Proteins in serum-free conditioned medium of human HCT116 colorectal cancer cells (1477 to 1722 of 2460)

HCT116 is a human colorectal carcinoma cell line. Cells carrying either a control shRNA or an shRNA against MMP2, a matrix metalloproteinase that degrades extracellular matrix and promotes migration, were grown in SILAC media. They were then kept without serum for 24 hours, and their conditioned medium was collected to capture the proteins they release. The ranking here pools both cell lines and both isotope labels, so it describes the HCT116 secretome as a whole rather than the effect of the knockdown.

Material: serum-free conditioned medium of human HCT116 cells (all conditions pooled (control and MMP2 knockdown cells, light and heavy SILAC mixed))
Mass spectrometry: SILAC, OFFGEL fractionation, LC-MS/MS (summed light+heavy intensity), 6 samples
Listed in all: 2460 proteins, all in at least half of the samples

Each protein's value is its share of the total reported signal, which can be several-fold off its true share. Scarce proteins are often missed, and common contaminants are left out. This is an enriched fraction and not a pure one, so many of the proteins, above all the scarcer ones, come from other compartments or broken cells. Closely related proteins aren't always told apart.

| Rank | Gene name | Protein name | Amount (ppm) |
| --- | --- | --- | --- |
| 1477 | PPP1CB | Serine/threonine-protein phosphatase PP1-beta catalytic subunit | 24 |
| 1478 | PGLS | 6-phosphogluconolactonase | 24 |
| 1479 | MVB12A | Multivesicular body subunit 12A | 24 |
| 1480 | DDX46 | Probable ATP-dependent RNA helicase DDX46 | 24 |
| 1481 | TP53I3 | Quinone oxidoreductase PIG3 | 24 |
| 1482 | SRSF11 | Serine/arginine-rich splicing factor 11 | 24 |
| 1483 | PIR | Pirin | 24 |
| 1484 | RPL28 | Large ribosomal subunit protein eL28 | 23 |
| 1485 | NUP50 | Nuclear pore complex protein Nup50 | 23 |
| 1486 | PYM1 | Partner of Y14 and mago | 23 |
| 1487 | RABGGTB | Geranylgeranyl transferase type-2 subunit beta | 23 |
| 1488 | ELAC2 | Zinc phosphodiesterase ELAC protein 2 | 23 |
| 1489 | NCBP1 | Nuclear cap-binding protein subunit 1 | 23 |
| 1490 | DERA | Deoxyribose-phosphate aldolase | 23 |
| 1491 | POFUT1 | GDP-fucose protein O-fucosyltransferase 1 | 23 |
| 1492 | DNASE2 | Deoxyribonuclease-2-alpha | 23 |
| 1493 | CWC27 | Spliceosome-associated protein CWC27 homolog | 23 |
| 1494 | NLE1 | Notchless protein homolog 1 | 23 |
| 1495 | TYMP | Thymidine phosphorylase | 23 |
| 1496 | C5orf22 | UPF0489 protein C5orf22 | 23 |
| 1497 | DCPS | m7GpppX diphosphatase | 23 |
| 1498 | MICA | MHC class I polypeptide-related sequence A | 23 |
| 1499 | MVD | Diphosphomevalonate decarboxylase | 23 |
| 1500 | DBNL | Drebrin-like protein | 23 |
| 1501 | POLR2D | DNA-directed RNA polymerase II subunit RPB4 | 23 |
| 1502 | MESD | LRP chaperone MESD | 23 |
| 1503 | AKAP8L | A-kinase anchor protein 8-like | 23 |
| 1504 | RPS13 | Small ribosomal subunit protein uS15 | 23 |
| 1505 | DFFA | DNA fragmentation factor subunit alpha | 23 |
| 1506 | RSU1 | Ras suppressor protein 1 | 23 |
| 1507 | TNPO3 | Transportin-3 | 23 |
| 1508 | PAPOLA | Poly(A) polymerase alpha | 22 |
| 1509 | SNX1 | Sorting nexin-1 | 22 |
| 1510 | KLC1 | Kinesin light chain 1 | 22 |
| 1511 | TOLLIP | Toll-interacting protein | 22 |
| 1512 | COPS7B | COP9 signalosome complex subunit 7b | 22 |
| 1513 | DDB2 | DNA damage-binding protein 2 | 22 |
| 1514 | MYCBP | c-Myc-binding protein | 22 |
| 1515 | CCDC25 | Coiled-coil domain-containing protein 25 | 22 |
| 1516 | SDF2L1 | Stromal cell-derived factor 2-like protein 1 | 22 |
| 1517 | TBCB | Tubulin-folding cofactor B | 22 |
| 1518 | CTH | Cystathionine gamma-lyase | 22 |
| 1519 | DIAPH1 | Protein diaphanous homolog 1 | 22 |
| 1520 | RAB14 | Ras-related protein Rab-14 | 22 |
| 1521 | SIAE | Sialate O-acetylesterase | 22 |
| 1522 | PPIE | Peptidyl-prolyl cis-trans isomerase E | 22 |
| 1523 | PTPRU | Receptor-type tyrosine-protein phosphatase U | 22 |
| 1524 | POMP | Proteasome maturation protein | 22 |
| 1525 | PWP1 | Periodic tryptophan protein 1 homolog | 21 |
| 1526 | MRRF | Ribosome-recycling factor, mitochondrial | 21 |
| 1527 | PPP6R3 | Serine/threonine-protein phosphatase 6 regulatory subunit 3 | 21 |
| 1528 | NIT1 | Deaminated glutathione amidase | 21 |
| 1529 | GALE | UDP-glucose 4-epimerase | 21 |
| 1530 | AP2A2 | AP-2 complex subunit alpha-2 | 21 |
| 1531 | DUSP3 | Dual specificity protein phosphatase 3 | 21 |
| 1532 | BRCC3 | Lys-63-specific deubiquitinase BRCC36 | 21 |
| 1533 | POLR2E | DNA-directed RNA polymerases I, II, and III subunit RPABC1 | 21 |
| 1534 | EXOSC8 | Exosome complex component RRP43 | 21 |
| 1535 | KLK8 | Kallikrein-8 | 21 |
| 1536 | FAH | Fumarylacetoacetase | 21 |
| 1537 | RECQL | ATP-dependent DNA helicase Q1 | 21 |
| 1538 | SPAG9 | C-Jun-amino-terminal kinase-interacting protein 4 | 21 |
| 1539 | GOLM2 | Protein GOLM2 | 21 |
| 1540 | PAK1IP1 | p21-activated protein kinase-interacting protein 1 | 20 |
| 1541 | RTN4RL2 | Reticulon-4 receptor-like 2 | 20 |
| 1542 | RAP1B | Ras-related protein Rap-1b | 20 |
| 1543 | MGAT4B | Alpha-1,3-mannosyl-glycoprotein 4-beta-N-acetylglucosaminyltransferase B | 20 |
| 1544 | NAPA | Alpha-soluble NSF attachment protein | 20 |
| 1545 | CLNS1A | Methylosome subunit pICln | 20 |
| 1546 | TTC1 | Tetratricopeptide repeat protein 1 | 20 |
| 1547 | KIF4A | Chromosome-associated kinesin KIF4A | 20 |
| 1548 | DPP9 | Dipeptidyl peptidase 9 | 20 |
| 1549 | TIPRL | TIP41-like protein | 20 |
| 1550 | STX12 | Syntaxin-12 | 20 |
| 1551 | KLHDC4 | Kelch domain-containing protein 4 | 20 |
| 1552 | LYPLAL1 | Lysophospholipase-like protein 1 | 20 |
| 1553 | DCUN1D1 | DCN1-like protein 1 | 20 |
| 1554 | SMAP | Small acidic protein | 20 |
| 1555 | PCYT2 | Ethanolamine-phosphate cytidylyltransferase | 20 |
| 1556 | AP3B1 | AP-3 complex subunit beta-1 | 20 |
| 1557 | TUBB2A/TUBB2B | Tubulin beta-2A chain | 20 |
| 1558 | CD55 | Complement decay-accelerating factor | 20 |
| 1559 | DDX3X/DDX3Y | ATP-dependent RNA helicase DDX3X | 20 |
| 1560 | UBE2T | Ubiquitin-conjugating enzyme E2 T | 19 |
| 1561 | RAB6A/RAB6B | Ras-related protein Rab-6A | 19 |
| 1562 | DKC1 | H/ACA ribonucleoprotein complex subunit DKC1 | 19 |
| 1563 | CLUH | Clustered mitochondria protein homolog | 19 |
| 1564 | LSM6 | U6 snRNA-associated Sm-like protein LSm6 | 19 |
| 1565 | PRG4 | Proteoglycan 4 | 19 |
| 1566 | AGFG1 | Arf-GAP domain and FG repeat-containing protein 1 | 19 |
| 1567 | GLUL | Glutamine synthetase | 19 |
| 1568 | RANBP2 | E3 SUMO-protein ligase RanBP2 | 19 |
| 1569 | CHMP5 | Charged multivesicular body protein 5 | 19 |
| 1570 | RPL35 | Large ribosomal subunit protein uL29 | 19 |
| 1571 | DCXR | L-xylulose reductase | 19 |
| 1572 | ZRANB2 | Zinc finger Ran-binding domain-containing protein 2 | 19 |
| 1573 | PAXX | Protein PAXX | 19 |
| 1574 | GNPDA2 | Glucosamine-6-phosphate deaminase 2 | 19 |
| 1575 | EPB41L2 | Band 4.1-like protein 2 | 19 |
| 1576 | MCAM | Cell surface glycoprotein MUC18 | 19 |
| 1577 | RPL7 | Large ribosomal subunit protein uL30 | 19 |
| 1578 | UBE2Z | Ubiquitin-conjugating enzyme E2 Z | 19 |
| 1579 | ACO2 | Aconitate hydratase, mitochondrial | 18 |
| 1580 | NME3 | Nucleoside diphosphate kinase 3 | 18 |
| 1581 | XPO5 | Exportin-5 | 18 |
| 1582 | HNRNPUL1 | Heterogeneous nuclear ribonucleoprotein U-like protein 1 | 18 |
| 1583 | CXCL1 | Growth-regulated alpha protein | 18 |
| 1584 | SF3B6 | Splicing factor 3B subunit 6 | 18 |
| 1585 | UAP1 | UDP-N-acetylhexosamine pyrophosphorylase | 18 |
| 1586 | NOP58 | Nucleolar protein 58 | 18 |
| 1587 | AIMP2 | Aminoacyl tRNA synthase complex-interacting multifunctional protein 2 | 18 |
| 1588 | HAL | Histidine ammonia-lyase | 18 |
| 1589 | MFAP2 | Microfibrillar-associated protein 2 | 18 |
| 1590 | GALNS | N-acetylgalactosamine-6-sulfatase | 18 |
| 1591 | AP3D1 | AP-3 complex subunit delta-1 | 18 |
| 1592 | BMP7 | Bone morphogenetic protein 7 | 18 |
| 1593 | CFDP1 | Craniofacial development protein 1 | 18 |
| 1594 | UMPS | Uridine 5'-monophosphate synthase | 18 |
| 1595 | XYLT2 | Xylosyltransferase 2 | 18 |
| 1596 | RPN2 | Dolichyl-diphosphooligosaccharide--protein glycosyltransferase subunit 2 | 18 |
| 1597 | MARCKS | Myristoylated alanine-rich C-kinase substrate | 18 |
| 1598 | MARS1 | Methionine--tRNA ligase, cytoplasmic | 18 |
| 1599 | JMJD6 | Bifunctional arginine demethylase and lysyl-hydroxylase JMJD6 | 17 |
| 1600 | TGFBI | Transforming growth factor-beta-induced protein ig-h3 | 17 |
| 1601 | DSP | Desmoplakin | 17 |
| 1602 | STRN | Striatin | 17 |
| 1603 | TMA7 | Translation machinery-associated protein 7 | 17 |
| 1604 | IPO9 | Importin-9 | 17 |
| 1605 | STAT3 | Signal transducer and activator of transcription 3 | 17 |
| 1606 | TGOLN2 | Trans-Golgi network integral membrane protein 2 | 17 |
| 1607 | CASP3 | Caspase-3 | 17 |
| 1608 | CDKN2AIPNL | CDKN2AIP N-terminal-like protein | 17 |
| 1609 | ABHD11 | sn-1-specific diacylglycerol lipase ABHD11 | 17 |
| 1610 | DDX23 | Probable ATP-dependent RNA helicase DDX23 | 17 |
| 1611 | SNX9 | Sorting nexin-9 | 17 |
| 1612 | RPIA | Ribose-5-phosphate isomerase | 17 |
| 1613 | CDK2 | Cyclin-dependent kinase 2 | 17 |
| 1614 | COA6 | Cytochrome c oxidase assembly factor 6 homolog | 17 |
| 1615 | UBR4 | E3 ubiquitin-protein ligase UBR4 | 17 |
| 1616 | RAB2A/RAB2B | Ras-related protein Rab-2A | 17 |
| 1617 | HSD17B4 | Peroxisomal multifunctional enzyme type 2 | 17 |
| 1618 | ADRM1 | Proteasomal ubiquitin receptor ADRM1 | 17 |
| 1619 | VAPB | Vesicle-associated membrane protein-associated protein B/C | 17 |
| 1620 | DTYMK | Thymidylate kinase | 17 |
| 1621 | CBFB | Core-binding factor subunit beta | 17 |
| 1622 | RRM2 | Ribonucleoside-diphosphate reductase subunit M2 | 16 |
| 1623 | RPL27 | Large ribosomal subunit protein eL27 | 16 |
| 1624 | PPP1R2B/PPP1R2 | Protein phosphatase inhibitor 2 family member B | 16 |
| 1625 | ATF6B | Cyclic AMP-dependent transcription factor ATF-6 beta | 16 |
| 1626 | DNAJC3 | DnaJ homolog subfamily C member 3 | 16 |
| 1627 | ANXA11 | Annexin A11 | 16 |
| 1628 | ENOSF1 | Mitochondrial enolase superfamily member 1 | 16 |
| 1629 | OSBP | Oxysterol-binding protein 1 | 16 |
| 1630 | NSF | Vesicle-fusing ATPase | 16 |
| 1631 | NAGK | N-acetyl-D-glucosamine kinase | 16 |
| 1632 | CYFIP1 | Cytoplasmic FMR1-interacting protein 1 | 16 |
| 1633 | PITHD1 | PITH domain-containing protein 1 | 16 |
| 1634 | ENSA | Alpha-endosulfine | 16 |
| 1635 | MAPT | Microtubule-associated protein tau | 16 |
| 1636 | UFC1 | Ubiquitin-fold modifier-conjugating enzyme 1 | 16 |
| 1637 | UBA6 | Ubiquitin-like modifier-activating enzyme 6 | 16 |
| 1638 | EIF2B1 | Translation initiation factor eIF2B subunit alpha | 16 |
| 1639 | MCM7 | DNA replication licensing factor MCM7 | 16 |
| 1640 | PTER | N-acetyltaurine hydrolase | 16 |
| 1641 | TSPAN4 | Tetraspanin-4 | 16 |
| 1642 | PPM1L | Protein phosphatase 1L | 16 |
| 1643 | DRAP1 | Dr1-associated corepressor | 16 |
| 1644 | CRIP1 | Cysteine-rich protein 1 | 16 |
| 1645 | GNB2 | Guanine nucleotide-binding protein G(I)/G(S)/G(T) subunit beta-2 | 16 |
| 1646 | NUCKS1 | Nuclear ubiquitous casein and cyclin-dependent kinase substrate 1 | 16 |
| 1647 | CREB3L2 | Cyclic AMP-responsive element-binding protein 3-like protein 2 | 16 |
| 1648 | ADA | Adenosine deaminase | 16 |
| 1649 | ETFA | Electron transfer flavoprotein subunit alpha, mitochondrial | 16 |
| 1650 | CHST14 | Carbohydrate sulfotransferase 14 | 16 |
| 1651 | LRRC47 | Leucine-rich repeat-containing protein 47 | 16 |
| 1652 | EPHX2 | Bifunctional epoxide hydrolase 2 | 15 |
| 1653 | ELOB | Elongin-B | 15 |
| 1654 | LASP1 | LIM and SH3 domain protein 1 | 15 |
| 1655 | ARL3 | ADP-ribosylation factor-like protein 3 | 15 |
| 1656 | SFSWAP | Splicing factor, suppressor of white-apricot homolog | 15 |
| 1657 | GNL1 | Guanine nucleotide-binding protein-like 1 | 15 |
| 1658 | IPO11 | Importin-11 | 15 |
| 1659 | GID8 | Glucose-induced degradation protein 8 homolog | 15 |
| 1660 | CRTAP | Cartilage-associated protein | 15 |
| 1661 | BCAS2 | Pre-mRNA-splicing factor SPF27 | 15 |
| 1662 | YAP1 | Transcriptional coactivator YAP1 | 15 |
| 1663 | NUDT19 | Acyl-coenzyme A diphosphatase NUDT19 | 15 |
| 1664 | CHST15 | Carbohydrate sulfotransferase 15 | 15 |
| 1665 | NUP37 | Nucleoporin Nup37 | 15 |
| 1666 | ARHGAP1 | Rho GTPase-activating protein 1 | 15 |
| 1667 | EXT2 | Exostosin-2 | 15 |
| 1668 | PCSK5 | Proprotein convertase subtilisin/kexin type 5 | 15 |
| 1669 | GABARAP/GABARAPL1 | Gamma-aminobutyric acid receptor-associated protein | 15 |
| 1670 | EEF1E1 | Eukaryotic translation elongation factor 1 epsilon-1 | 15 |
| 1671 | RPS15A | 40S ribosomal protein S15a | 15 |
| 1672 | IARS2 | Isoleucine--tRNA ligase, mitochondrial | 14 |
| 1673 | EXOSC5 | Exosome complex component RRP46 | 14 |
| 1674 | LZIC | Protein LZIC | 14 |
| 1675 | SEC24C | Protein transport protein Sec24C | 14 |
| 1676 | ARHGEF7 | Rho guanine nucleotide exchange factor 7 | 14 |
| 1677 | RNMT | mRNA cap guanine-N(7) methyltransferase | 14 |
| 1678 | NOSIP | Nitric oxide synthase-interacting protein | 14 |
| 1679 | LRBA | Lipopolysaccharide-responsive and beige-like anchor protein | 14 |
| 1680 | PMPCA | Mitochondrial-processing peptidase subunit alpha | 14 |
| 1681 | SAP30BP | SAP30-binding protein | 14 |
| 1682 | TIMM13 | Mitochondrial import inner membrane translocase subunit Tim13 | 14 |
| 1683 | CSRP1 | Cysteine and glycine-rich protein 1 | 14 |
| 1684 | PSMD9 | 26S proteasome non-ATPase regulatory subunit 9 | 14 |
| 1685 | PPIL4 | Peptidyl-prolyl cis-trans isomerase-like 4 | 14 |
| 1686 | RUFY1 | RUN and FYVE domain-containing protein 1 | 14 |
| 1687 | PPP1R12A | Protein phosphatase 1 regulatory subunit 12A | 14 |
| 1688 | SNX5 | Sorting nexin-5 | 14 |
| 1689 | WDHD1 | WD repeat and HMG-box DNA-binding protein 1 | 14 |
| 1690 | BIN1 | Myc box-dependent-interacting protein 1 | 14 |
| 1691 | ADGRA3 | Adhesion G protein-coupled receptor A3 | 14 |
| 1692 | FAM234A | Protein FAM234A | 14 |
| 1693 | STAG2 | Cohesin subunit SA-2 | 14 |
| 1694 | PDCL3 | Phosducin-like protein 3 | 14 |
| 1695 | ADNP | Activity-dependent neuroprotector homeobox protein | 14 |
| 1696 | WDR26 | WD repeat-containing protein 26 | 14 |
| 1697 | RALY | RNA-binding protein Raly | 14 |
| 1698 | SGTB | Small glutamine-rich tetratricopeptide repeat-containing protein beta | 14 |
| 1699 | VPS37B | Vacuolar protein sorting-associated protein 37B | 14 |
| 1700 | HIBADH | 3-hydroxyisobutyrate dehydrogenase, mitochondrial | 14 |
| 1701 | SEC22B | Vesicle-trafficking protein SEC22b | 14 |
| 1702 | OSTF1 | Osteoclast-stimulating factor 1 | 14 |
| 1703 | FBLN5 | Fibulin-5 | 14 |
| 1704 | SYT1 | Synaptotagmin-1 | 14 |
| 1705 | HGFAC | Hepatocyte growth factor activator serine protease | 13 |
| 1706 | STAMBP | STAM-binding protein | 13 |
| 1707 | NBL1 | Neuroblastoma suppressor of tumorigenicity 1 | 13 |
| 1708 | ASRGL1 | Isoaspartyl peptidase/L-asparaginase | 13 |
| 1709 | AP3M1 | AP-3 complex subunit mu-1 | 13 |
| 1710 | AXL | Tyrosine-protein kinase receptor UFO | 13 |
| 1711 | TYRO3 | Tyrosine-protein kinase receptor TYRO3 | 13 |
| 1712 | NMD3 | 60S ribosomal export protein NMD3 | 13 |
| 1713 | CCAR1 | Cell division cycle and apoptosis regulator protein 1 | 13 |
| 1714 | XRCC1 | DNA repair protein XRCC1 | 13 |
| 1715 | LARP7 | La-related protein 7 | 13 |
| 1716 | LRPPRC | Leucine-rich PPR motif-containing protein, mitochondrial | 13 |
| 1717 | POLE3 | DNA polymerase epsilon subunit 3 | 13 |
| 1718 | HNRNPH3 | Heterogeneous nuclear ribonucleoprotein H3 | 13 |
| 1719 | ME2 | NAD-dependent malic enzyme, mitochondrial | 13 |
| 1720 | CPSF3 | Cleavage and polyadenylation specificity factor subunit 3 | 13 |
| 1721 | PAIP1 | Polyadenylate-binding protein-interacting protein 1 | 13 |
| 1722 | MANBA | Beta-mannosidase | 13 |